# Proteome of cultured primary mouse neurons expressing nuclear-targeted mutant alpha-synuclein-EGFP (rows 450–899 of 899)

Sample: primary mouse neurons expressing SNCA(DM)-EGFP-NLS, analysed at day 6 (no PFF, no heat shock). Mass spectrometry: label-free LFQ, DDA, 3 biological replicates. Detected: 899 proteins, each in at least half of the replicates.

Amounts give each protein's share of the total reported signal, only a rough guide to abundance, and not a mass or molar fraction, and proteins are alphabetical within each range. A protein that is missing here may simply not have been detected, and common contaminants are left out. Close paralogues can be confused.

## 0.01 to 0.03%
* Aars1, Alanine--tRNA ligase, cytoplasmic
* Acadsb, Short/branched chain specific acyl-CoA dehydrogenase, mitochondrial
* Acadvl, Very long-chain specific acyl-CoA dehydrogenase, mitochondrial
* Acat2, Acetyl-CoA acetyltransferase, cytosolic
* Acly, ATP-citrate synthase
* Actr2, Actin-related protein 2
* Add2, Beta-adducin
* Adh5, Alcohol dehydrogenase class-3
* Agk, Acylglycerol kinase, mitochondrial
* Ahcy, Adenosylhomocysteinase
* Ahsa1, Activator of 90 kDa heat shock protein ATPase homolog 1
* Aimp1, Aminoacyl tRNA synthase complex-interacting multifunctional protein 1
* Ak1, Adenylate kinase isoenzyme 1
* Akr1b1, Aldo-keto reductase family 1 member B1
* Aldh18a1, Delta-1-pyrroline-5-carboxylate synthase
* Aldh5a1, Succinate-semialdehyde dehydrogenase, mitochondrial
* Aldh6a1, Methylmalonate-semialdehyde/malonate-semialdehyde dehydrogenase [acylating], mitochondrial
* Anxa6, Annexin A6
* Ap1b1, AP-1 complex subunit beta-1
* Arcn1, Coatomer subunit delta
* Arf3/Arf1/Arf2, ADP-ribosylation factor 3
* Arpc3, Actin-related protein 2/3 complex subunit 3
* Atp2b2, Plasma membrane calcium-transporting ATPase 2
* Atp5me, ATP synthase F(0) complex subunit e, mitochondrial
* Atp5mf, ATP synthase F(0) complex subunit f, mitochondrial
* Atp5mg, ATP synthase F(0) complex subunit g, mitochondrial
* Atp6v1c1, V-type proton ATPase subunit C 1
* Atp6v1g1, V-type proton ATPase subunit G 1
* Atp6v1h, V-type proton ATPase subunit H
* Bin1, Myc box-dependent-interacting protein 1
* Blmh, Bleomycin hydrolase
* Cadm2, Cell adhesion molecule 2
* Calu, Calumenin
* Capzb, F-actin-capping protein subunit beta
* Cend1, Cell cycle exit and neuronal differentiation protein 1
* Cfl2, Cofilin-2
* Clip2, CAP-Gly domain-containing linker protein 2
* Cmpk1, UMP-CMP kinase
* Cndp2, Cytosolic non-specific dipeptidase
* Cnn3, Calponin-3
* Cnrip1, CB1 cannabinoid receptor-interacting protein 1
* Copg1, Coatomer subunit gamma-1
* Coro1c, Coronin-1C
* Cox5a, Cytochrome c oxidase subunit 5A, mitochondrial
* Cox5b, Cytochrome c oxidase subunit 5B, mitochondrial
* Cplx2, Complexin-2
* Crym, Ketimine reductase mu-crystallin
* Csnk2a1, Casein kinase II subunit alpha
* Csrp1, Cysteine and glycine-rich protein 1
* Ctbp1, C-terminal-binding protein 1
* Ctnna2, Catenin alpha-2
* Ctnnb1, Catenin beta-1
* Cttn, Src substrate cortactin
* Cyfip2, Cytoplasmic FMR1-interacting protein 2
* Dars1, Aspartate--tRNA ligase, cytoplasmic
* Dctn3, Dynactin subunit 3
* Ddx1, ATP-dependent RNA helicase DDX1
* Ddx39b/Ddx39a, Spliceosome RNA helicase Ddx39b
* Ddx3x/D1Pas1, ATP-dependent RNA helicase DDX3X
* Dhx9, ATP-dependent RNA helicase A
* Dnaja2, DnaJ homolog subfamily A member 2
* Dync1li1, Cytoplasmic dynein 1 light intermediate chain 1
* Dynlrb1, Dynein light chain roadblock-type 1
* Eef1a2, Elongation factor 1-alpha 2
* Eif4a2, Eukaryotic initiation factor 4A-II
* Eif4g1, Eukaryotic translation initiation factor 4 gamma 1
* Eif4h, Eukaryotic translation initiation factor 4H
* Eif5a/Eif5a2, Eukaryotic translation initiation factor 5A-1
* Elavl3, ELAV-like protein 3
* Elob, Elongin-B
* Eno2, Gamma-enolase
* Epb41l1, Band 4.1-like protein 1
* Ergic1, Endoplasmic reticulum-Golgi intermediate compartment protein 1
* Erlin2, Erlin-2
* Erp44, Endoplasmic reticulum resident protein 44
* Fabp3, Fatty acid-binding protein, heart
* Farsa, Phenylalanine--tRNA ligase alpha subunit
* Fdps, Farnesyl pyrophosphate synthase
* Fhl1, Four and a half LIM domains protein 1
* Fis1, Mitochondrial fission 1 protein
* Fkbp1a, Peptidyl-prolyl cis-trans isomerase FKBP1A
* Fus, RNA-binding protein FUS
* Ganab, Neutral alpha-glucosidase AB
* Glo1, Lactoylglutathione lyase
* Gmfb, Glia maturation factor beta
* Gna11, Guanine nucleotide-binding protein subunit alpha-11
* Gnai1, Guanine nucleotide-binding protein G(i) subunit alpha-1
* Gng2, Guanine nucleotide-binding protein G(I)/G(S)/G(O) subunit gamma-2
* Gpd1l, Glycerol-3-phosphate dehydrogenase 1-like protein
* Gprin1, G protein-regulated inducer of neurite outgrowth 1
* Grpel1, GrpE protein homolog 1, mitochondrial
* Gstm5, Glutathione S-transferase Mu 5
* H1-5, Histone H1.5
* Hars1, Histidine--tRNA ligase, cytoplasmic
* Hist2h2aa1/H2ac20, Histone H2A type 2-A
* Hmgcs1, Hydroxymethylglutaryl-CoA synthase, cytoplasmic
* Hnrnpab, Heterogeneous nuclear ribonucleoprotein A/B
* Hnrnpc, Heterogeneous nuclear ribonucleoproteins C1/C2
* Hnrnpm, Heterogeneous nuclear ribonucleoprotein M
* Hnrnpr, Heterogeneous nuclear ribonucleoprotein Q
* Hpcal1, Hippocalcin-like protein 1
* Hsd17b4, Peroxisomal multifunctional enzyme type 2
* Hspa12a, Heat shock 70 kDa protein 12A
* Hspg2, Basement membrane-specific heparan sulfate proteoglycan core protein
* Hyou1, Hypoxia up-regulated protein 1
* Ilf2, Interleukin enhancer-binding factor 2
* Itgb1, Integrin beta-1
* Ivd, Isovaleryl-CoA dehydrogenase, mitochondrial
* Klc1, Kinesin light chain 1
* L1cam, Neural cell adhesion molecule L1
* Lasp1, LIM and SH3 domain protein 1
* Lin7c, Protein lin-7 homolog C
* Lmnb1, Lamin-B1
* Lrrc59, Leucine-rich repeat-containing protein 59
* Lsamp, Limbic system-associated membrane protein
* Lxn, Latexin
* Macf1, Microtubule-actin cross-linking factor 1, isoforms 1/2/3/4
* Map1lc3a, Microtubule-associated protein 1 light chain 3 alpha
* Map2k1, Dual specificity mitogen-activated protein kinase kinase 1
* Map4, Microtubule-associated protein 4
* Mapre3, Microtubule-associated protein RP/EB family member 3
* Mthfd1, C-1-tetrahydrofolate synthase, cytoplasmic
* Mtpn, Myotrophin
* Naca, Nascent polypeptide-associated complex subunit alpha, muscle-specific form
* Nap1l1, Nucleosome assembly protein 1-like 1
* Nap1l4, Nucleosome assembly protein 1-like 4
* Napg, Gamma-soluble NSF attachment protein
* Nars1, Asparagine--tRNA ligase, cytoplasmic
* Ncam2, Neural cell adhesion molecule 2
* Ndrg4, Protein NDRG4
* Ndufa10, NADH dehydrogenase [ubiquinone] 1 alpha subcomplex subunit 10, mitochondrial
* Ndufa12, NADH dehydrogenase [ubiquinone] 1 alpha subcomplex subunit 12
* Ndufa8, NADH dehydrogenase [ubiquinone] 1 alpha subcomplex subunit 8
* Ndufb10, NADH dehydrogenase [ubiquinone] 1 beta subcomplex subunit 10
* Ndufb4, NADH dehydrogenase [ubiquinone] 1 beta subcomplex subunit 4
* Ndufb7, NADH dehydrogenase [ubiquinone] 1 beta subcomplex subunit 7
* Ndufs2, NADH dehydrogenase [ubiquinone] iron-sulfur protein 2, mitochondrial
* Ndufs3, NADH dehydrogenase [ubiquinone] iron-sulfur protein 3, mitochondrial
* Ndufv1, NADH dehydrogenase [ubiquinone] flavoprotein 1, mitochondrial
* Ndufv2, NADH dehydrogenase [ubiquinone] flavoprotein 2, mitochondrial
* Negr1, Neuronal growth regulator 1
* Nes, Nestin
* Nono, Non-POU domain-containing octamer-binding protein
* Nptn, Neuroplastin
* Nrcam, Neuronal cell adhesion molecule
* Nsfl1c, NSFL1 cofactor p47
* Nudc, Nuclear migration protein nudC
* Ola1, Obg-like ATPase 1
* Opa1, Dynamin-like GTPase OPA1, mitochondrial
* Pafah1b3, Platelet-activating factor acetylhydrolase IB subunit alpha1
* Palm, Paralemmin-1
* Pdia4, Protein disulfide-isomerase A4
* Pea15, Astrocytic phosphoprotein PEA-15
* Pfkp, ATP-dependent 6-phosphofructokinase, platelet type
* Pgam5, Serine/threonine-protein phosphatase PGAM5, mitochondrial
* Pgd, 6-phosphogluconate dehydrogenase, decarboxylating
* Phgdh, D-3-phosphoglycerate dehydrogenase
* Phyhipl, Phytanoyl-CoA hydroxylase-interacting protein-like
* Plcb1, 1-phosphatidylinositol 4,5-bisphosphate phosphodiesterase beta-1
* Plppr4, Phospholipid phosphatase-related protein type 4
* Ppp1r1b, Protein phosphatase 1 regulatory subunit 1B
* Ppp3r1, Calcineurin subunit B type 1
* Prdm16, Histone-lysine N-methyltransferase PRDM16
* Prep, Prolyl endopeptidase
* Prkcg, Protein kinase C gamma type
* Psat1, Phosphoserine aminotransferase
* Psd3, PH and SEC7 domain-containing protein 3
* Psma3, Proteasome subunit alpha type-3
* Psma5, Proteasome subunit alpha type-5
* Psmb1, Proteasome subunit beta type-1
* Psmb4, Proteasome subunit beta type-4
* Psmb6, Proteasome subunit beta type-6
* Psmb7, Proteasome subunit beta type-7
* Psmc1, 26S proteasome regulatory subunit 4
* Psmc2, 26S proteasome regulatory subunit 7
* Psmc3, 26S proteasome regulatory subunit 6A
* Psmc4, 26S proteasome regulatory subunit 6B
* Psmc5, 26S proteasome regulatory subunit 8
* Psmc6, 26S proteasome regulatory subunit 10B
* Psmd1, 26S proteasome non-ATPase regulatory subunit 1
* Psmd12, 26S proteasome non-ATPase regulatory subunit 12
* Psmd13, 26S proteasome non-ATPase regulatory subunit 13
* Psmd3, 26S proteasome non-ATPase regulatory subunit 3
* Ptprs, Receptor-type tyrosine-protein phosphatase S
* Pura, Transcriptional activator protein Pur-alpha
* Purb, Transcriptional regulator protein Pur-beta
* Rab35, Ras-related protein Rab-35
* Rab3d, Ras-related protein Rab-3D
* Rad23b, UV excision repair protein RAD23 homolog B
* Rala, Ras-related protein Ral-A
* Rap1b, Ras-related protein Rap-1b
* Rhob, Rho-related GTP-binding protein RhoB
* Rpl10/Rpl10l, Large ribosomal subunit protein uL16
* Rpl13, Large ribosomal subunit protein eL13
* Rpl13a, Large ribosomal subunit protein uL13
* Rpl17, Large ribosomal subunit protein uL22
* Rpl18a, Large ribosomal subunit protein eL20
* Rpl22, Large ribosomal subunit protein eL22
* Rpl23a, Large ribosomal subunit protein uL23
* Rpl24, Large ribosomal subunit protein eL24
* Rpl31, Large ribosomal subunit protein eL31
* Rpl34, Large ribosomal subunit protein eL34
* Rpl35a, Large ribosomal subunit protein eL33
* Rpl5, Large ribosomal subunit protein uL18
* Rpl9, Large ribosomal subunit protein uL6
* Rpn2, Dolichyl-diphosphooligosaccharide--protein glycosyltransferase subunit 2
* Rps10, Small ribosomal subunit protein eS10
* Rps18, Small ribosomal subunit protein uS13
* Rps19, Small ribosomal subunit protein eS19
* Rps5, Small ribosomal subunit protein uS7
* Rps7, Small ribosomal subunit protein eS7
* Rufy3, Protein RUFY3
* Ruvbl1, RuvB-like 1
* Sars1, Serine--tRNA ligase, cytoplasmic
* Septin9, Septin-9
* Sfxn1, Sideroflexin-1
* Sgta, Small glutamine-rich tetratricopeptide repeat-containing protein alpha
* Sh3bgrl, Adapter Sh3bgrl
* Slc12a5, Solute carrier family 12 member 5
* Slc1a2, Excitatory amino acid transporter 2
* Slc25a1, Tricarboxylate transport protein, mitochondrial
* Slc25a11, Mitochondrial 2-oxoglutarate/malate carrier protein
* Slc32a1, Vesicular inhibitory amino acid transporter
* Smc1a, Structural maintenance of chromosomes protein 1A
* Snrpd3, Small nuclear ribonucleoprotein Sm D3
* Spock1, Testican-1
* Srcin1, SRC kinase signaling inhibitor 1
* Srr, Serine racemase
* Srsf1, Serine/arginine-rich splicing factor 1
* St13, Hsc70-interacting protein
* Stx12, Syntaxin-12
* Stx1a, Syntaxin-1A
* Sv2a, Synaptic vesicle glycoprotein 2A
* Syngr3, Synaptogyrin-3
* Synj1, Synaptojanin-1
* Tagln2, Transgelin-2
* Tagln3, Transgelin-3
* Thbs1, Thrombospondin-1
* Timm9, Mitochondrial import inner membrane translocase subunit Tim9
* Tln1, Talin-1
* Tomm70, Mitochondrial import receptor subunit TOM70
* Tpm1, Tropomyosin alpha-1 chain
* Tpm4, Tropomyosin alpha-4 chain
* Tpt1, Translationally-controlled tumor protein
* Trap1, Heat shock protein 75 kDa, mitochondrial
* Tuba4a, Tubulin alpha-4A chain
* Txnrd1, Thioredoxin reductase 1, cytoplasmic
* Ube2v2, Ubiquitin-conjugating enzyme E2 variant 2
* Ubqln2, Ubiquilin-2
* Uqcrh, Cytochrome b-c1 complex subunit 6, mitochondrial
* Uqcrq, Cytochrome b-c1 complex subunit 8
* Vat1, Synaptic vesicle membrane protein VAT-1 homolog
* Vps29, Vacuolar protein sorting-associated protein 29
* Ybx1, Y-box-binding protein 1

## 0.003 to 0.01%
* Acaa1a/Acaa1b, 3-ketoacyl-CoA thiolase A, peroxisomal
* Acaa2, 3-ketoacyl-CoA thiolase, mitochondrial
* Acad9, Complex I assembly factor ACAD9, mitochondrial
* Acadm, Medium-chain specific acyl-CoA dehydrogenase, mitochondrial
* Acot9/Acot10, Acyl-coenzyme A thioesterase 9, mitochondrial
* Ahcyl2/Ahcyl1, Putative adenosylhomocysteinase 3
* Ak3, GTP:AMP phosphotransferase AK3, mitochondrial
* Aldh4a1, Delta-1-pyrroline-5-carboxylate dehydrogenase, mitochondrial
* Anp32b, Acidic leucine-rich nuclear phosphoprotein 32 family member B
* Anxa7, Annexin A7
* Ap3b2, AP-3 complex subunit beta-2
* Arhgap1, Rho GTPase-activating protein 1
* Arl3, ADP-ribosylation factor-like protein 3
* Atad1, Outer mitochondrial transmembrane helix translocase
* Atic, Bifunctional purine biosynthesis protein ATIC
* Atp1b3, Sodium/potassium-transporting ATPase subunit beta-3
* Atp6v1d, V-type proton ATPase subunit D
* Atp6v1f, V-type proton ATPase subunit F
* Banf1, Barrier-to-autointegration factor
* Bcat1, Branched-chain-amino-acid aminotransferase, cytosolic
* Bpnt1, 3'(2'),5'-bisphosphate nucleotidase 1
* Bzw1, eIF5-mimic protein 2
* Cacna2d1, Voltage-dependent calcium channel subunit alpha-2/delta-1
* Cacybp, Calcyclin-binding protein
* Calb1, Calbindin
* Cald1, Caldesmon 1
* Camk2d, Calcium/calmodulin-dependent protein kinase type II subunit delta
* Casp3, Caspase-3
* Cat, Catalase
* Copa, Coatomer subunit alpha
* Cops3, COP9 signalosome complex subunit 3
* Coro1b, Coronin-1B
* Cyb5a, Cytochrome b5
* Cyria, CYFIP-related Rac1 interactor A
* Cyrib, CYFIP-related Rac1 interactor B
* Dctn4, Dynactin subunit 4
* Ddah2, Putative hydrolase DDAH2
* Ddost, Dolichyl-diphosphooligosaccharide--protein glycosyltransferase 48 kDa subunit
* Dnajc6, Auxilin
* Dnm2, Dynamin-2
* Dync1i1, Cytoplasmic dynein 1 intermediate chain 1
* Edil3, EGF-like repeat and discoidin I-like domain-containing protein 3
* Ehd1, EH domain-containing protein 1
* Eif2s2, Eukaryotic translation initiation factor 2 subunit 2
* Eif2s3x/Eif2s3y, Eukaryotic translation initiation factor 2 subunit 3, X-linked
* Eif3a, Eukaryotic translation initiation factor 3 subunit A
* Eif3c, Eukaryotic translation initiation factor 3 subunit C
* Eif3d, Eukaryotic translation initiation factor 3 subunit D
* Eif3f, Eukaryotic translation initiation factor 3 subunit F
* Eif3g, Eukaryotic translation initiation factor 3 subunit G
* Eif3i, Eukaryotic translation initiation factor 3 subunit I
* Eif4b, Eukaryotic translation initiation factor 4B
* Elavl1, ELAV-like protein 1
* Eloc, Elongin-C
* Ephb2, Ephrin type-B receptor 2
* Erh, Enhancer of rudimentary homolog
* Erp29, Endoplasmic reticulum resident protein 29
* Farp1, FERM, ARHGEF and pleckstrin domain-containing protein 1
* Farsb, Phenylalanine--tRNA ligase beta subunit
* G6pdx, Glucose-6-phosphate 1-dehydrogenase X
* Glod4, Glyoxalase domain-containing protein 4
* Glrx3, Glutaredoxin-3
* Gm2a, Ganglioside GM2 activator
* Gnaz, Guanine nucleotide-binding protein G(z) subunit alpha
* Gpc2, Glypican-2
* Gpsm1, G-protein-signaling modulator 1
* Gria2, Glutamate receptor 2
* H1-0, Histone H1.0
* Hnrnpdl, Heterogeneous nuclear ribonucleoprotein D-like
* Hnrnpul2, Heterogeneous nuclear ribonucleoprotein U-like protein 2
* Hp1bp3, Heterochromatin protein 1-binding protein 3
* Hprt1, Hypoxanthine-guanine phosphoribosyltransferase
* Hsd17b12, Very-long-chain 3-oxoacyl-CoA reductase
* Iars1, Isoleucine--tRNA ligase, cytoplasmic
* Impa1, Inositol monophosphatase 1
* Itpa, Inosine triphosphate pyrophosphatase
* Kif2a, Kinesin-like protein KIF2A
* Kif5b, Kinesin-1 heavy chain
* Klc2, Kinesin light chain 2
* Lamp1, Lysosome-associated membrane glycoprotein 1
* Letm1, Mitochondrial proton/calcium exchanger protein
* Maoa, Amine oxidase [flavin-containing] A
* Mars1, Methionine--tRNA ligase, cytoplasmic
* Mpst, 3-mercaptopyruvate sulfurtransferase
* Myl12b/Myl9, Myosin regulatory light chain 12B
* Napa, Alpha-soluble NSF attachment protein
* Naxe, NAD(P)H-hydrate epimerase
* Nceh1, Neutral cholesterol ester hydrolase 1
* Ncstn, Nicastrin
* Ndufa5, NADH dehydrogenase [ubiquinone] 1 alpha subcomplex subunit 5
* Ndufs4, NADH dehydrogenase [ubiquinone] iron-sulfur protein 4, mitochondrial
* Ndufs6, NADH dehydrogenase [ubiquinone] iron-sulfur protein 6, mitochondrial
* Necap1, Adaptin ear-binding coat-associated protein 1
* Nedd4, E3 ubiquitin-protein ligase NEDD4
* Nt5dc3, 5'-nucleotidase domain-containing protein 3
* Ntm, Neurotrimin
* Nudt3, Diphosphoinositol polyphosphate phosphohydrolase 1
* Ogdhl, 2-oxoglutarate dehydrogenase-like, mitochondrial
* Opcml, Opioid binding protein/cell adhesion molecule-like
* Paics, Bifunctional phosphoribosylaminoimidazole carboxylase/phosphoribosylaminoimidazole succinocarboxamide synthetase
* Pak1, Serine/threonine-protein kinase PAK 1
* Pals2, Protein PALS2
* Pde2a, cGMP-dependent 3',5'-cyclic phosphodiesterase
* Pdhx, Pyruvate dehydrogenase protein X component, mitochondrial
* Pdxp, Chronophin
* Pgap1, GPI inositol-deacylase
* Pgls, 6-phosphogluconolactonase
* Pgm1, Phosphoglucomutase-1
* Pgm2l1, Glucose 1,6-bisphosphate synthase
* Pld3, 5'-3' exonuclease PLD3
* Plec, Plectin
* Plxna1, Plexin-A1
* Plxna4, Plexin-A4
* Por, NADPH--cytochrome P450 reductase
* Ppid, Peptidyl-prolyl cis-trans isomerase D
* Ppp1cb, Serine/threonine-protein phosphatase PP1-beta catalytic subunit
* Ppp1r7, Protein phosphatase 1 regulatory subunit 7
* Ppp2r2a, Serine/threonine-protein phosphatase 2A 55 kDa regulatory subunit B alpha isoform
* Prmt1, Protein arginine N-methyltransferase 1
* Prmt5, Protein arginine N-methyltransferase 5
* Prrt2, Proline-rich transmembrane protein 2
* Psip1, PC4 and SFRS1-interacting protein
* Psma4, Proteasome subunit alpha type-4
* Psmb2, Proteasome subunit beta type-2
* Ptbp2, Polypyrimidine tract-binding protein 2
* Pycr2/Pycr1, Pyrroline-5-carboxylate reductase 2
* Qdpr, Dihydropteridine reductase
* Rab18, Ras-related protein Rab-18
* Rab1b, Ras-related protein Rab-1B
* Rap1gds1, Rap1 GTPase-GDP dissociation stimulator 1
* Rars1, Arginine--tRNA ligase, cytoplasmic
* Rpl19, Large ribosomal subunit protein eL19
* Rps21, Small ribosomal subunit protein eS21
* Rps23, Small ribosomal subunit protein uS12
* Rps27, Small ribosomal subunit protein eS27
* Rps28, Small ribosomal subunit protein eS28
* Rras2, Ras-related protein R-Ras2
* Sec22b, Vesicle-trafficking protein SEC22b
* Sec23a, Protein transport protein Sec23A
* Sec31a, Protein transport protein Sec31A
* Sec61b, Protein transport protein Sec61 subunit beta
* Septin2, Septin-2
* Sfxn5, Sideroflexin-5
* Sh3gl2, Endophilin-A1
* Sh3glb2, Endophilin-B2
* Shmt2, Serine hydroxymethyltransferase, mitochondrial
* Slc8a2, Sodium/calcium exchanger 2
* Snd1, Staphylococcal nuclease domain-containing protein 1
* Snx3, Sorting nexin-3
* Src, Proto-oncogene tyrosine-protein kinase Src
* Srsf2, Serine/arginine-rich splicing factor 2
* Srsf3, Serine/arginine-rich splicing factor 3
* Ssb, Lupus La protein homolog
* Stoml2, Stomatin-like protein 2, mitochondrial
* Strap, Serine-threonine kinase receptor-associated protein
* Sugt1, Protein SGT1 homolog
* Tardbp, TAR DNA-binding protein 43
* Tceal5, Transcription elongation factor A protein-like 5
* Thop1, Thimet oligopeptidase
* Tmod2, Tropomodulin-2
* Top2b, DNA topoisomerase 2-beta
* Tpp2, Tripeptidyl-peptidase 2
* Trim28, Transcription intermediary factor 1-beta
* Ttyh3, Protein tweety homolog 3
* U2af2, Splicing factor U2AF 65 kDa subunit
* Ube2l3, Ubiquitin-conjugating enzyme E2 L3
* Ube2m, NEDD8-conjugating enzyme Ubc12
* Uqcr10, Cytochrome b-c1 complex subunit 9
* Uso1, General vesicular transport factor p115
* Usp9x, Ubiquitin carboxyl-terminal hydrolase 9X
* Vgf, Neurosecretory protein VGF
* Vps26b, Vacuolar protein sorting-associated protein 26B
* Xpnpep1, Xaa-Pro aminopeptidase 1
* Yars1, Tyrosine--tRNA ligase, cytoplasmic
* Ykt6, Synaptobrevin homolog YKT6
* Zc2hc1a, Zinc finger C2HC domain-containing protein 1A

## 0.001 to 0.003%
* Agap3, Arf-GAP with GTPase, ANK repeat and PH domain-containing protein 3
* Atp2b4, Plasma membrane calcium-transporting ATPase 4
* Dnpep, Aspartyl aminopeptidase
* Erc1, ELKS/Rab6-interacting/CAST family member 1
* Fxr1, RNA-binding protein FXR1
* Glrx5, Glutaredoxin-related protein 5, mitochondrial
* Grb2, Growth factor receptor-bound protein 2
* Mapk3, Mitogen-activated protein kinase 3
* Mrpl12, Large ribosomal subunit protein bL12m
* Mrps5, Small ribosomal subunit protein uS5m
* Ndufa7, NADH dehydrogenase [ubiquinone] 1 alpha subcomplex subunit 7
* Nova2, RNA-binding protein Nova-2
* Ppp2r5d, Serine/threonine-protein phosphatase 2A 56 kDa regulatory subunit
* Rheb, GTP-binding protein Rheb
* Spr, Sepiapterin reductase
* Tbca, Tubulin-specific chaperone A
* Tfg, TFG protein
* Twf1, Twinfilin-1
* Vat1l, Synaptic vesicle membrane protein VAT-1 homolog-like

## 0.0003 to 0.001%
* Rab21, Ras-related protein Rab-21